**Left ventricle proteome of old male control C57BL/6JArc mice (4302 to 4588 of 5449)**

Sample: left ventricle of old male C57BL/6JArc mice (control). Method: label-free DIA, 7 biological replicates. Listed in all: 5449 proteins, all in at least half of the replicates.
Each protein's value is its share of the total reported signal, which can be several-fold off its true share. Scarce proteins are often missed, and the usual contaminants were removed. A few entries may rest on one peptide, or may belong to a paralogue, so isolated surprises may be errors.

rank,gene name,share (ppm),detected in
4302,Phf5a,3.9,7/7
4303,Lsm14a,3.9,6/7
4304,Exosc5,3.8,6/7
4305,Cbl,3.8,6/7
4306,Rbm12,3.8,6/7
4307,Parp9,3.8,7/7
4308,Dyrk1a,3.8,7/7
4309,Wdr5,3.8,7/7
4310,Osbp2,3.8,6/7
4311,Vac14,3.8,7/7
4312,Naa20,3.8,7/7
4313,Golga2,3.8,7/7
4314,Dynlt1,3.8,7/7
4315,Kptn,3.8,7/7
4316,Ppp4r2,3.8,7/7
4317,Cpb2,3.8,7/7
4318,Npl,3.8,7/7
4319,Nrf1,3.8,4/7
4320,Rbm17,3.8,6/7
4321,Mttp,3.8,7/7
4322,Pik3ca,3.8,7/7
4323,Adck5,3.8,7/7
4324,Mre11,3.8,6/7
4325,Golph3,3.8,6/7
4326,Clcn7,3.8,7/7
4327,Ube2d2b,3.8,4/7
4328,Ppp1r11,3.8,7/7
4329,Skic2,3.8,7/7
4330,Lpgat1,3.8,7/7
4331,Pank1,3.8,7/7
4332,Cdc123,3.8,7/7
4333,Wdr7,3.8,7/7
4334,Umps,3.8,7/7
4335,Glmp,3.7,6/7
4336,Ubr2,3.7,7/7
4337,Plekhb2,3.7,6/7
4338,Slc35e1,3.7,5/7
4339,Epb41l1,3.7,6/7
4340,Tut7,3.7,5/7
4341,Nudcd1,3.7,7/7
4342,Usp28,3.7,7/7
4343,Nedd1,3.7,7/7
4344,Smarca4,3.7,5/7
4345,Fhod1,3.7,7/7
4346,Ganc,3.7,7/7
4347,Tsr2,3.7,7/7
4348,Pcbp4,3.7,7/7
4349,Mvb12b,3.7,6/7
4350,Hgfac,3.7,7/7
4351,Dlgap4,3.7,7/7
4352,Ddx18,3.7,7/7
4353,Amfr,3.7,7/7
4354,Ikbkb,3.7,7/7
4355,Znf22,3.7,7/7
4356,Nup43,3.7,7/7
4357,Eral1,3.7,6/7
4358,Pdss2,3.7,7/7
4359,Sdf2,3.7,7/7
4360,Ano6,3.7,6/7
4361,Susd2,3.7,7/7
4362,Map1lc3b,3.7,6/7
4363,Spast,3.7,7/7
4364,Fam3c,3.7,7/7
4365,Fam25a,3.6,6/7
4366,Cdc42bpa,3.6,6/7
4367,Vcpip1,3.6,7/7
4368,Ampd2,3.6,6/7
4369,Robo4,3.6,7/7
4370,Lyar,3.6,7/7
4371,Exog,3.6,7/7
4372,Scaf8,3.6,4/7
4373,Mtmr2,3.6,7/7
4374,Bin1,3.6,7/7
4375,Slc26a6,3.6,6/7
4376,Stk10,3.6,5/7
4377,Ccz1,3.6,6/7
4378,Arhgef17,3.6,7/7
4379,Nufip2,3.6,7/7
4380,C8b,3.6,7/7
4381,Aida,3.6,5/7
4382,Uevld,3.6,7/7
4383,Tbc1d10b,3.6,7/7
4384,Gipc3,3.6,6/7
4385,Zfand6,3.6,7/7
4386,Pgm2l1,3.6,7/7
4387,Slc41a3,3.6,7/7
4388,Fnbp1l,3.6,6/7
4389,Gypc,3.6,5/7
4390,Bloc1s5,3.6,6/7
4391,Man2b1,3.6,6/7
4392,Osbpl3,3.5,7/7
4393,Sh3bgrl2,3.5,7/7
4394,Rxrg,3.5,7/7
4395,Pex5,3.5,7/7
4396,Sema7a,3.5,7/7
4397,Ankrd13a,3.5,6/7
4398,Ddx28,3.5,7/7
4399,Lrrc14b,3.5,7/7
4400,Clec2d,3.5,6/7
4401,Rbks,3.5,7/7
4402,Dnajb1,3.5,6/7
4403,Dnajb12,3.5,7/7
4404,Ptpn12,3.5,7/7
4405,Nfic,3.5,5/7
4406,Dapk3,3.5,7/7
4407,Pex6,3.5,7/7
4408,Ark2n,3.5,6/7
4409,Poglut2,3.5,7/7
4410,Slc44a1,3.5,7/7
4411,Znf326,3.5,7/7
4412,Fundc1,3.5,7/7
4413,Septin6,3.5,7/7
4414,Bsdc1,3.5,7/7
4415,Cox18,3.5,6/7
4416,Rmdn2,3.5,7/7
4417,Grb10,3.5,7/7
4418,Fhip1a,3.4,7/7
4419,Arhgap18,3.4,6/7
4420,Gpc4,3.4,6/7
4421,Swap70,3.4,7/7
4422,Stx18,3.4,6/7
4423,Ghdc,3.4,7/7
4424,Ssu72,3.4,7/7
4425,Stk3,3.4,5/7
4426,Txnrd3,3.4,7/7
4427,Plscr1,3.4,7/7
4428,Dgke,3.4,7/7
4429,Htra1,3.4,7/7
4430,Tmcc1,3.4,6/7
4431,Smap1,3.4,4/7
4432,C1qa,3.4,6/7
4433,Sparc,3.4,7/7
4434,Ap3s1,3.4,7/7
4435,Abcc3,3.4,5/7
4436,Slc38a2,3.4,6/7
4437,Smarcd3,3.4,7/7
4438,Cops7b,3.4,7/7
4439,Atg5,3.4,6/7
4440,Taok3,3.4,6/7
4441,Inpp5j,3.4,7/7
4442,H2-T23,3.4,6/7
4443,Emc9,3.4,6/7
4444,Arap3,3.4,7/7
4445,Tubgcp2,3.4,7/7
4446,Tmem53,3.4,5/7
4447,Icmt,3.4,7/7
4448,Inpp4b,3.4,7/7
4449,Pip5k1c,3.3,7/7
4450,Abr,3.3,6/7
4451,Zc3h15,3.3,7/7
4452,Ormdl1,3.3,6/7
4453,Ece1,3.3,7/7
4454,Nmnat1,3.3,7/7
4455,Coro2b,3.3,6/7
4456,Dcaf5,3.3,6/7
4457,Hectd3,3.3,7/7
4458,Ubap1,3.3,7/7
4459,Chmp7,3.3,6/7
4460,Ciao2a,3.3,6/7
4461,Tbc1d22a,3.3,6/7
4462,Abcg2,3.3,6/7
4463,Zfr,3.3,7/7
4464,Smpd4,3.3,7/7
4465,Taok1,3.3,7/7
4466,Csk,3.3,7/7
4467,Nemf,3.3,7/7
4468,Qrich1,3.3,5/7
4469,Dis3,3.3,7/7
4470,Glipr2,3.3,7/7
4471,Rnf126,3.3,6/7
4472,Sf3a2,3.3,4/7
4473,Anapc4,3.3,6/7
4474,Snrk,3.3,7/7
4475,Eif2d,3.3,7/7
4476,Nup62,3.3,7/7
4477,Cmtr1,3.3,7/7
4478,Papss2,3.3,7/7
4479,Lrrfip1,3.3,6/7
4480,Xrn1,3.3,7/7
4481,Ube4b,3.2,7/7
4482,Rcan1,3.2,4/7
4483,Plvap,3.2,6/7
4484,Dab2ip,3.2,7/7
4485,Zfyve1,3.2,6/7
4486,Mbd2,3.2,7/7
4487,Lamtor4,3.2,6/7
4488,Cnpy3,3.2,7/7
4489,Sdf2l1,3.2,4/7
4490,Focad,3.2,7/7
4491,Crp,3.2,7/7
4492,Adpgk,3.2,7/7
4493,Abtb2,3.2,7/7
4494,Gfpt2,3.2,4/7
4495,Tmem35a,3.2,7/7
4496,Dhx36,3.2,6/7
4497,Prpf31,3.2,7/7
4498,Ocrl,3.2,7/7
4499,Aldh18a1,3.2,7/7
4500,Alkbh6,3.2,7/7
4501,Cert1,3.2,7/7
4502,Rgs6,3.2,6/7
4503,Bche,3.2,7/7
4504,Hpd,3.2,7/7
4505,Angel2,3.2,7/7
4506,Rnmt,3.2,7/7
4507,Map1a,3.2,6/7
4508,Creld2,3.2,7/7
4509,Exoc6,3.2,7/7
4510,Irf2bpl,3.2,7/7
4511,Cyp2d26,3.2,4/7
4512,Pik3c3,3.2,7/7
4513,Igfals,3.2,7/7
4514,Cyp51a1,3.2,6/7
4515,Scpep1,3.2,7/7
4516,Rabgef1,3.2,7/7
4517,Fip1l1,3.1,6/7
4518,Dram2,3.1,5/7
4519,Klhl9,3.1,6/7
4520,Dph2,3.1,7/7
4521,Scn4b,3.1,6/7
4522,Prcp,3.1,6/7
4523,Akap9,3.1,7/7
4524,Ugdh,3.1,7/7
4525,Emilin2,3.1,6/7
4526,Commd7,3.1,7/7
4527,Phospho2,3.1,6/7
4528,Inpp4a,3.1,7/7
4529,Rnf31,3.1,6/7
4530,Crls1,3.1,7/7
4531,Ctps2,3.1,5/7
4532,Zdhhc5,3.1,6/7
4533,Prkd2,3.1,6/7
4534,Sesn1,3.1,6/7
4535,Degs1,3.1,7/7
4536,Ankzf1,3.1,7/7
4537,Xpo4,3.1,7/7
4538,Matn2,3.1,5/7
4539,Bbx,3.1,7/7
4540,Fbp1,3.1,6/7
4541,Plrg1,3.1,7/7
4542,Abhd5,3.1,6/7
4543,Tm9sf1,3.1,5/7
4544,Luzp1,3.1,6/7
4545,Wipf1,3.1,5/7
4546,Cdc40,3.1,6/7
4547,Hspa14,3.1,7/7
4548,P2rx4,3.1,6/7
4549,Tubgcp3,3.1,6/7
4550,Llgl2,3.1,5/7
4551,Pomgnt2,3.1,5/7
4552,Mvb12a,3.1,7/7
4553,Crnkl1,3.1,6/7
4554,Htt,3.1,7/7
4555,Pef1,3.1,7/7
4556,Ndrg3,3,7/7
4557,Smap,3,7/7
4558,Gltp,3,7/7
4559,Ypel5,3,7/7
4560,Ctdsp1,3,7/7
4561,Ifit1,3,6/7
4562,Rabgap1l,3,7/7
4563,Rbck1,3,7/7
4564,Ggact,3,5/7
4565,Vti1a,3,7/7
4566,Vps52,3,7/7
4567,Cog1,3,7/7
4568,Oxct2b/Oxct2a,3,6/7
4569,Upf2,3,4/7
4570,Gtpbp3,3,6/7
4571,Tpcn1,3,7/7
4572,Syn2,3,7/7
4573,Kif21a,3,7/7
4574,Itch,3,7/7
4575,Ndrg4,3,7/7
4576,Tbc1d20,3,5/7
4577,Ebag9,3,4/7
4578,Vps51,3,7/7
4579,Pcnt,3,7/7
4580,Dnajc25,3,7/7
4581,Smad4,3,7/7
4582,Gp5,3,5/7
4583,Mtrex,3,6/7
4584,Arhgap26,3,6/7
4585,Sf3b4,3,6/7
4586,Synm,3,7/7
4587,Lmod1,3,6/7
4588,Rap2b,3,6/7